## Rattus norvegicus Acp1, Low molecular weight phosphotyrosine protein phosphatase

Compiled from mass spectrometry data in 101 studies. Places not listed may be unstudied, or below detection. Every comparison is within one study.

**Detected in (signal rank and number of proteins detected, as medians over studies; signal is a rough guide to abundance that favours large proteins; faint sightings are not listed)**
  blood	rank 140 of 1400 (1 study)
  cerebellar white matter	rank 260 of 4900 (1 study)
  trigeminal ganglion	rank 310 of 4800 (1 study)
  cerebellum molecular layer	rank 380 of 5100 (1 study)
  PC12 cells	rank 350 of 3600 (3 studies, 290 to 1200)
  lung	rank 440 of 5100 (3 studies, 330 to 540)
  cultured neuronal cells	rank 520 of 6300 (1 study)
  spleen	rank 340 of 2600 (1 study)
  testis	rank 390 of 3000 (4 studies, 320 to 480)
  primitive heart tube	rank 600 of 7100 (1 study)
  muscle	rank 280 of 1400 (1 study)
  heart primordium	rank 650 of 7200 (1 study)
  kidney	rank 490 of 4000 (6 studies, 320 to 1200)
  spinal cord	rank 630 of 5500 (4 studies, 320 to 700)
  skeletal muscle	rank 440 of 2600 (2 studies, 400 to 470)
  medial prefrontal cortex	rank 770 of 4500 (1 study)
  brain	rank 700 of 3200 (9 studies, middle half 550 to 720)
  bronchoalveolar lavage fluid	rank 410 of 1100 (1 study)
  nucleus accumbens	rank 960 of 5900 (2 studies, 720 to 1200)
  liver	rank 700 of 3100 (12 studies, middle half 460 to 1000)
  hippocampus	rank 860 of 4400 (9 studies, middle half 620 to 1200)
  ependymal cells	rank 460 of 1100 (1 study)
  cardiomyocytes	rank 830 of 3500 (4 studies, 490 to 1500)
  oligodendrocyte precursor cells	rank 830 of 3400 (1 study)
  right ventricle	rank 800 of 3200 (2 studies, 600 to 1000)
  INS-1E cells	rank 1100 of 6300 (2 studies, 950 to 1400)
  plantaris muscle	rank 510 of 1100 (1 study)
  kidney tubules	rank 1200 of 5900 (1 study)
  cerebral cortex	rank 960 of 3900 (1 study)
  right atrium	rank 1200 of 5700 (1 study)
  astrocytes	rank 940 of 3700 (1 study)
  left atrium	rank 1200 of 5600 (1 study)
  NR8383 cells	rank 970 of 3700 (2 studies, 560 to 1400)
  heart left ventricle	rank 940 of 3300 (5 studies, 490 to 2000)
  submandibular gland	rank 1100 of 4700 (1 study)
  INS-1 832/13 cells	rank 950 of 3200 (1 study)
  left ventricle	rank 1300 of 5400 (1 study)
  liver microtissues	rank 530 of 880 (1 study)
  frontal cortex	rank 1400 of 5800 (2 studies, 860 to 1800)
  RCS cells	rank 1100 of 3400 (1 study)
  spinal dorsal horn	rank 760 of 1700 (1 study)
  atrial cardiomyocytes	rank 1200 of 4400 (1 study)
  cortical neurons	rank 1100 of 3300 (2 studies, 370 to 1900)
  ovary	rank 960 of 2400 (1 study)
  primary hepatocytes	rank 930 of 2200 (1 study)
  cardiac fibroblasts	rank 1100 of 2800 (1 study)
  neocortex	rank 1200 of 3300 (1 study)
  medial amygdala	rank 1500 of 4500 (1 study)
  urine	rank 990 of 1900 (1 study)
  C6 cells	rank 840 of 1300 (1 study)
  colon	rank 980 of 1800 (1 study)
  bone marrow mesenchymal stromal cells	rank 2000 of 7300 (1 study)
  heart	rank 1200 of 2100 (13 studies, middle half 530 to 1200)
  glomerulus	rank 2100 of 6200 (1 study)
  cochlea	rank 1200 of 2000 (1 study)
  heart ventricle	rank 1300 of 2100 (1 study)
  INS-1 cells	rank 2000 of 5000 (1 study)
  thymus	rank 2000 of 3800 (1 study)
  lateral septum	rank 2000 of 3800 (1 study)
  neurointermediate lobe of pituitary	rank 3300 of 7400 (2 studies, 3000 to 3500)
  spermatids	rank 2700 of 4200 (1 study)
  spermatocytes	rank 3000 of 4300 (1 study)

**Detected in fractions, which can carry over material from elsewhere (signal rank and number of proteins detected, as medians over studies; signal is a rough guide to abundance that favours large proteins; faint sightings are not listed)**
  INS-1E cells, cytoplasm	rank 440 of 6800 (1 study)
  outer renal cortex, depleted of abundant proteins	rank 370 of 1500 (1 study)
  juxtamedullary renal cortex, depleted of abundant proteins	rank 400 of 1500 (1 study)
  PC12 cells, culture medium	rank 520 of 1900 (1 study)

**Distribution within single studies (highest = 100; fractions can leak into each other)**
  fractions of INS-1E cells: cytoplasm 100, whole 34, nucleus 1, membranes 1

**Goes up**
  membrane-enriched fraction of rat L6 myoblast cell line differentiated into myotubes | 3 days of differentiation vs undifferentiated myoblasts | 1.4× (n=3)
  membrane-enriched fraction of rat L6 myoblast cell line differentiated into myotubes | 7-day myotubes vs undifferentiated myoblasts | 2.2× (n=3)

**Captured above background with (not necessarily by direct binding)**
  streptavidin pull-downs from adult rat cardiomyocytes expressing Cavβ2b-V5-APEX2, treated with biotin-phenol | biotinylated (+H2O2) vs non-activated (-H2O2) Cavβ2b-APEX2 pull-down | quantified only in with H2O2 (n=3)
  anti-HA pull-downs from rat INS-1E cells | Tent5a wild-type pull-down vs uninduced control pull-down | quantified only in Tent5a WT (n=4)
  anti-HA pull-downs from rat INS-1E cells | catalytically inactive Tent5a M1 pull-down vs uninduced control pull-down | quantified only in Tent5a M1 (n=4)

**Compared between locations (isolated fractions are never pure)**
  Rattus norvegicus INS-1E cells | cytoplasm vs total lysate | 2.3× higher (n=3)
  Rattus norvegicus INS-1E cells | membrane fraction vs total lysate | 67× lower (n=3)
  Rattus norvegicus INS-1E cells | nucleus vs total lysate | 34× lower (n=3)
  Rattus norvegicus | tubules vs glomeruli, after ex vivo perifusion | 2.8× higher (n=3)